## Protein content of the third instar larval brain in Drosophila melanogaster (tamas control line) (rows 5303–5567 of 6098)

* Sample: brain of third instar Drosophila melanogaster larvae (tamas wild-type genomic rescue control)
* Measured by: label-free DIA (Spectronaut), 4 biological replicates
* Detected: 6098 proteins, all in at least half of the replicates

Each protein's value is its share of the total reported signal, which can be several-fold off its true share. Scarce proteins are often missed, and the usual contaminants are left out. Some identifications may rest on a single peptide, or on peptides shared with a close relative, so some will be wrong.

mas (Protein masquerade): 4.9 ppm; Dmel\CG4036 (Uncharacterized protein, isoform A): 4.9 ppm; FBgn 33734 (LD23856p): 4.9 ppm; Ipp (Inositol polyphosphate 1-phosphatase): 4.9 ppm; CG5741 (Uncharacterized protein, isoform F): 4.9 ppm; Dmel\CG11158 (RH22417p): 4.9 ppm; Cpr65Av (Cuticular protein 65Av): 4.9 ppm; CG6183 (GH09427p): 4.9 ppm; ttk (Protein tramtrack, beta isoform): 4.9 ppm; Dmel\CG18011 (LD39136p): 4.9 ppm; Dmel\CG1344 (Uncharacterized protein, isoform A): 4.9 ppm; LRR (Leucine-rich repeat, isoform F): 4.9 ppm.
Cyp6d2 (Probable cytochrome P450 6d2): 4.9 ppm; Rad60 (DNA repair protein Rad60): 4.9 ppm; Hmr (Hmr): 4.9 ppm; Dmel\CG16890 (Uncharacterized protein, isoform A): 4.8 ppm; Nse4 (Non-structural maintenance of chromosomes element 4): 4.8 ppm; FER (Tyrosine-protein kinase Fer): 4.8 ppm; Cyp6a23 (Probable cytochrome P450 6a23): 4.8 ppm; ago (F-box/WD repeat-containing protein 7): 4.8 ppm; Elal (Elastin-like, isoform B): 4.8 ppm; fau (Protein anoxia up-regulated): 4.8 ppm; 7B2 (Neuroendocrine protein 7B2): 4.8 ppm; Dmel\CG11073 (Flapper, isoform D): 4.8 ppm.
BthD (Selenoprotein BthD): 4.8 ppm; Dmel\CG14646 (RE35255p): 4.8 ppm; fab1 (Putative 1-phosphatidylinositol 3-phosphate 5-kinase): 4.8 ppm; Dmel\CG32564 (LD43171p): 4.8 ppm; RpL29 (Large ribosomal subunit protein eL29): 4.8 ppm; EMRE (Essential MCU regulator, mitochondrial): 4.8 ppm; Dim1 (Thioredoxin-like protein): 4.8 ppm; CG7814 (WD repeat-containing protein 44): 4.8 ppm; KdelR (ER lumen protein-retaining receptor): 4.8 ppm; CG2159 (GH16843p): 4.8 ppm; hwt (Heavyweight, isoform A): 4.8 ppm; fog (Protein folded gastrulation): 4.8 ppm.
PsGEF (Protostome-specific GEF, isoform C): 4.8 ppm; Dmel\CG7222 (LD11371p): 4.8 ppm; Vajk2 (RH04334p): 4.7 ppm; fus (RNA-binding protein fusilli): 4.7 ppm; Rab3-GAP (Rab3 GTPase-activating protein non-catalytic subunit): 4.7 ppm; CycT (Cyclin-T): 4.7 ppm; Dmel\CG42588 (Uncharacterized protein, isoform B): 4.7 ppm; Dmel\CG10914 (RE23670p): 4.7 ppm; Dmel\CG3995 (Regulatory protein zeste): 4.7 ppm; ssh (Protein phosphatase Slingshot): 4.7 ppm; Dmel\CG43394 (Uncharacterized protein, isoform B): 4.7 ppm; Ilp3 (Insulin-like peptide 3): 4.7 ppm.
Snx16 (SD19533p): 4.7 ppm; Usp12-46 (Ubiquitin carboxyl-terminal hydrolase 12/46 homolog): 4.7 ppm; wrm2 (Wurmchen 2, isoform A): 4.7 ppm; NdufAF1 (Complex I intermediate-associated protein 30, mitochondrial): 4.7 ppm; rnh1 (Ribonuclease H1): 4.7 ppm; bmm (Brummer, isoform B): 4.7 ppm; Sdr (FI18055p1): 4.6 ppm; Adar (Double-stranded RNA-specific editase Adar): 4.6 ppm; Cyp6v1 (Probable cytochrome P450 6v1): 4.6 ppm; Dmel\CG10211 (LD42267p): 4.6 ppm; Cks85A (Cyclin-dependent kinases regulatory subunit): 4.6 ppm; SREBP (LP12374p): 4.6 ppm.
e (Beta-alanyl-bioamine nonribosomal peptide synthetase ebony): 4.6 ppm; Cyp4e2 (Cytochrome P450 4e2): 4.6 ppm; Grip128 (Gamma-tubulin complex component): 4.6 ppm; Lipt1 (LD05679p): 4.6 ppm; chp (Chaoptin): 4.6 ppm; ab (Protein abrupt): 4.6 ppm; Ppcdc (Phosphopantothenoylcysteine decarboxylase): 4.6 ppm; Usp30 (Ubiquitin carboxyl-terminal hydrolase 30 homolog): 4.6 ppm; Gagr (GH08429p): 4.6 ppm; Ipk2 (Kinase): 4.5 ppm; Hcs (Holocarboxylase synthetase, isoform C): 4.5 ppm; MCU (Calcium uniporter protein, mitochondrial): 4.5 ppm.
Dmel\CG17327 (Aminoacyl-tRNA hydrolase): 4.5 ppm; Dmel\CG7139 (Smr domain-containing protein): 4.5 ppm; Gcn2 (Gcn2, isoform C): 4.5 ppm; Ziz (Zizimin, isoform D): 4.5 ppm; caps (Capricious, isoform E): 4.5 ppm; l(2)SH0542 (IP20706p): 4.5 ppm; l(2)01289 (Lethal (2) 01289, isoform F): 4.5 ppm; Dmel\CG31373 (Peptide deformylase): 4.5 ppm; Dmel\CG4291 (FI17537p1): 4.5 ppm; Dyrk3 (Putative dual specificity tyrosine-phosphorylation-regulated kinase 3 homolog): 4.5 ppm; anon-AE003501.1 (Uncharacterized protein, isoform B): 4.4 ppm; zld (Transcription factor Zelda): 4.4 ppm.
mdy (O-acyltransferase): 4.4 ppm; Ugt36E1 (UDP-glucuronosyltransferase): 4.4 ppm; Dmel\CG4294 (Uncharacterized protein, isoform C): 4.4 ppm; Mpv17 (Mitochondrial inner membrane protein Mpv17): 4.4 ppm; Vajk3 (HL02234p): 4.4 ppm; Polr3E (Sex-lethal interactor, isoform C): 4.4 ppm; Tmem126 (Transmembrane protein 126): 4.4 ppm; Fibp (Fibp, isoform J): 4.4 ppm; sowah (Sosondowah, isoform H): 4.4 ppm; da (Protein daughterless): 4.4 ppm; hbn (Homeobrain): 4.4 ppm; Nirvana (Uncharacterized protein, isoform B): 4.4 ppm.
GramD1B (GRAM domain containing 1B, isoform D): 4.4 ppm; Mthfs (5-formyltetrahydrofolate cyclo-ligase): 4.4 ppm; Acox3 (Acyl-coenzyme A oxidase): 4.3 ppm; Dmel\CG10194 (GH04973p): 4.3 ppm; Cda4 (Chitin deacetylase-like 4): 4.3 ppm; Dmel\CG15711 (Uncharacterized protein, isoform A): 4.3 ppm; RIC-3 (RIC3 acetylcholine receptor chaperone, isoform N): 4.3 ppm; Srx (Sulfiredoxin): 4.3 ppm; Xpac (DNA repair protein complementing XP-A cells homolog): 4.3 ppm; mAChR-B (Muscarinic acetylcholine Receptor, B-type, isoform B): 4.3 ppm; Dmel\CG4645 (Protein YIPF): 4.3 ppm; Spn42De (Serpin 42De, isoform B): 4.3 ppm.
Vps15 (Vacuolar protein sorting 15, isoform C): 4.3 ppm; Cpr57A (Cuticular protein 57A, isoform A): 4.3 ppm; CG11945 (Shootin-1): 4.3 ppm; Dmel\CG18135 (Glycerophosphocholine phosphodiesterase): 4.3 ppm; stj (Straightjacket, isoform D): 4.3 ppm; Dmel\CG15435 (AT19250p): 4.3 ppm; Hex-C (Phosphotransferase): 4.2 ppm; Sord1 (Sorbitol dehydrogenase): 4.2 ppm; CG4743 (S-adenosylmethionine mitochondrial carrier protein homolog): 4.2 ppm; Vago (Protein Vago): 4.2 ppm; Dmel\CG11562 (GEO07775p1): 4.2 ppm; Jhbp7 (Juvenile hormone binding protein 7): 4.2 ppm.
stx (Midnolin homolog): 4.2 ppm; grp (Serine/threonine-protein kinase grp): 4.2 ppm; Dmel\CG10208 (RE64534p): 4.2 ppm; Dmel\CG7600 (Protein FAM91A1): 4.2 ppm; milt (Trafficking kinesin-binding protein milt): 4.2 ppm; chico (Insulin receptor substrate 1): 4.2 ppm; tna (Tonalli, isoform E): 4.2 ppm; Cfp1 (CXXC-type zinc finger protein 1): 4.2 ppm; Dmel\CG9449 (Uncharacterized protein, isoform F): 4.2 ppm; TBC1D16 (FI04439p): 4.2 ppm; Dmel\CG17272 (Myosin-2 essential light chain): 4.2 ppm; CycH (Cyclin-H): 4.2 ppm.
Dark (Apoptosome protein Dark): 4.2 ppm; Dmel\CG2059 (sn-1-specific diacylglycerol lipase ABHD11): 4.2 ppm; S1P (Membrane-bound transcription factor site-1 protease): 4.2 ppm; CenB1A (Centaurin beta 1A): 4.2 ppm; Dmel\CG6908 (Uncharacterized protein, isoform B): 4.2 ppm; Klp67A (Kinesin-like protein at 67A, isoform B): 4.2 ppm; CYLD (Cylindromatosis, isoform B): 4.2 ppm; Dmel\CG14984 (GEO10764p1): 4.1 ppm; Polr2M (DNA-directed RNA polymerase II subunit GRINL1A): 4.1 ppm; BORCS5 (BLOC-1-related complex subunit 5): 4.1 ppm; Chd3 (Chromodomain-helicase-DNA-binding protein 3): 4.1 ppm; REPTOR (Protein CREBRF homolog): 4.1 ppm.
Strn-Mlck (Stretchin-Mlck, isoform T): 4.1 ppm; Frmd5 (FI22325p1): 4.1 ppm; PolI (DNA polymerase iota): 4.1 ppm; SerT (Sodium-dependent serotonin transporter): 4.1 ppm; Dmel\CG14966 (RE68649p): 4.1 ppm; Obp56d (General odorant-binding protein 56d): 4.1 ppm; Dmel\CG31086 (Uncharacterized protein, isoform A): 4.1 ppm; l(2)34Fc (Defense protein l(2)34Fc): 4.1 ppm; AC (GH08173p): 4.1 ppm; wcy (WW domain-containing adapter protein with coiled-coil homolog): 4.1 ppm; Tip60 (Histone acetyltransferase Tip60): 4.1 ppm; IntS8 (Integrator complex subunit 8): 4.1 ppm.
mkg-p (GH05885p): 4.1 ppm; Dmel\CG13921 (Uncharacterized protein, isoform G): 4.1 ppm; wus (DnaJ homolog subfamily C member 22): 4 ppm; OXA1L (BcDNA.GH02220): 4 ppm; Dmel\CG17292 (GH01208p): 4 ppm; PGRP-SA (Peptidoglycan-recognition protein SA): 4 ppm; Irc (GH11385p): 4 ppm; elg1 (Enhanced level of genomic instability 1): 4 ppm; Dmel\CG1888 (RE61424p): 4 ppm; REPTOR-BP (REPTOR-binding partner): 4 ppm; PIG-G (GPI ethanolamine phosphate transferase 2): 4 ppm; Dmel\CG1750 (Methionyl-tRNA formyltransferase): 4 ppm.
Itpr (Inositol 1,4,5-trisphosphate receptor): 4 ppm; Exn (Ephexin, isoform D): 4 ppm; mIF3 (Mitochondrial translation initiation factor 3, isoform C): 4 ppm; hfw (Protein halfway): 3.9 ppm; IP3K2 (Kinase): 3.9 ppm; Dyrk2 (Dual specificity tyrosine-phosphorylation-regulated kinase 2): 3.9 ppm; Dmel\CG7974 (GM02612p): 3.9 ppm; pico (Pico, isoform C): 3.9 ppm; l(2)k05819 (Lethal (2) k05819, isoform C): 3.9 ppm; Dmel\CG16787 (FI07217p): 3.9 ppm; ltl (FI03225p): 3.9 ppm; HDAC3 (Histone deacetylase): 3.9 ppm.
Rip11 (Rab11 interacting protein, isoform A): 3.9 ppm; CG5171-RC (Trehalose 6-phosphate phosphatase): 3.9 ppm; nvy (Nervy, isoform D): 3.9 ppm; NSD (Nuclear receptor binding SET domain protein): 3.9 ppm; l(2)SH0834 (FI06463p): 3.9 ppm; ukar (FI01405p): 3.9 ppm; Nin (Ninein homolog): 3.9 ppm; dlt (Protein disks lost): 3.8 ppm; Dmel\CG14671 (Vacuolar ATPase assembly protein VMA22): 3.8 ppm; CG-6428 (Asparaginase): 3.8 ppm; Kat60 (Katanin p60 ATPase-containing subunit A1): 3.8 ppm; chinmo (Zinc finger protein chinmo): 3.8 ppm.
Dmel\CG4080 (LD02310p): 3.8 ppm; PH4alphaPV (Procollagen-proline 4-dioxygenase): 3.8 ppm; Alg3 (Dolichyl-P-Man:Man5GlcNAc2-PP-dolichol alpha-1,3-mannosyltransferase Alg3): 3.8 ppm; X11Lbeta (X11Lbeta, isoform A): 3.8 ppm; CG7090 (FI06485p): 3.8 ppm; Dmel\CG9919 (CG9919-PA): 3.8 ppm; Kdm4A (Probable lysine-specific demethylase 4A): 3.8 ppm; Dmel\CG14130 (IP06473p): 3.8 ppm; Dmel\CG13088 (AT02038p): 3.7 ppm; Iml1 (GATOR complex protein Iml1): 3.7 ppm; ath (ATP-dependent RNA helicase DHX33): 3.7 ppm; nAChRalpha6 (Nicotinic acetylcholine receptor alpha6, isoform H): 3.7 ppm.
Grip75 (Gamma-tubulin complex component 4 homolog): 3.7 ppm; Cyp4p3 (Probable cytochrome P450 4p3): 3.7 ppm; Fili (Fish-lips, isoform E): 3.7 ppm; CT7856 (RE68558p): 3.7 ppm; Ilp2 (Insulin-like peptide 2): 3.7 ppm; noc (Zinc finger protein Noc): 3.7 ppm; Slc25A46a (GH15472p): 3.7 ppm; HisT (Choline/ethanolamine transporter FLVCR1): 3.6 ppm; Oatp58Dc (Solute carrier organic anion transporter family member): 3.6 ppm; Dmel\CG32147 (RE07960p): 3.6 ppm; wash (WASH complex subunit 1): 3.6 ppm; Dmel\CG6144 (LD37206p): 3.6 ppm.
rno (PHD finger protein rhinoceros): 3.6 ppm; Dmel\CG9628 (GEO05070p1): 3.6 ppm; naz (Nazgul, isoform A): 3.6 ppm; oys (Lysophospholipid acyltransferase 6): 3.6 ppm; Dmel\CG32052 (Uncharacterized protein, isoform C): 3.6 ppm; stc (Protein shuttle craft): 3.6 ppm; wun2 (FI04477p): 3.6 ppm; Rpt3R (26S proteasome regulatory subunit 6B): 3.6 ppm; Rcd4 (Protein PPP1R35 homolog): 3.6 ppm; Br140 (Bromodomain-containing protein homolog): 3.6 ppm; Bbd (Uncharacterized protein, isoform A): 3.6 ppm; Vps51 (Vacuolar protein sorting-associated protein 51 homolog): 3.5 ppm.
Shawn (Solute carrier family 25 protein Shawn): 3.5 ppm; anon-WO0118547.268 (Uncharacterized protein, isoform C): 3.5 ppm; caly (Ubiquitin carboxyl-terminal hydrolase calypso): 3.5 ppm; Daao1 (RE49860p): 3.5 ppm; Dmel\CG7320 (MIP25823p1): 3.5 ppm; Dgkepsilon (Diacylglycerol kinase): 3.5 ppm; Lint-1 (L(3)mbt interacting protein 1, isoform A): 3.5 ppm; Alp9 (Alkaline phosphatase): 3.5 ppm; Cyp6a2 (Cytochrome P450 6a2): 3.5 ppm; mRpL10 (Large ribosomal subunit protein uL10m): 3.5 ppm; Ccm3 (Cerebral cavernous malformation 3): 3.5 ppm; Syx17 (Syntaxin 17, isoform B): 3.4 ppm.
Su(dx) (E3 ubiquitin-protein ligase Su(dx)): 3.4 ppm; Dmel\CG8032 (LD37279p): 3.4 ppm; Dmel\CG13460 (Uncharacterized protein): 3.4 ppm; Dmel\CG4393 (IP14385p): 3.4 ppm; Dmel\CG15651 (FI03527p): 3.4 ppm; tea (Protein telomere ends associated): 3.4 ppm; Mondo (FI20159p1): 3.4 ppm; RhoGAP5A (Rho GTPase activating protein at 5A, isoform B): 3.4 ppm; Taf11 (Transcription initiation factor TFIID subunit 11): 3.4 ppm; fat-spondin (F-spondin): 3.4 ppm; Spc105R (Spc105-related, isoform B): 3.4 ppm; HSPBAP1 (HSPB1 associated protein 1): 3.4 ppm.
Cpr47Eb (Cuticular protein 47Eb): 3.4 ppm; wek (Zinc finger protein weckle): 3.4 ppm; Cpr67B (Cuticular protein 67B): 3.4 ppm; Gdap2 (Protein GDAP2 homolog): 3.4 ppm; pira (FI06413p): 3.4 ppm; CAHbeta (Carbonic anhydrase): 3.4 ppm; CG17486 (Asparagine synthetase domain-containing protein CG17486): 3.4 ppm; Cpr51A (Cuticular protein 51A): 3.4 ppm; Pde11 (Dual 3',5'-cyclic-AMP and -GMP phosphodiesterase 11): 3.4 ppm; AdipoR (Adiponectin receptor protein): 3.3 ppm; Dmel\CG1695 (Small G protein signaling modulator 2): 3.3 ppm; Dmel\CG32603 (RE22786p): 3.3 ppm.
Epp (Ecdysteroid-phosphate phosphatase): 3.3 ppm.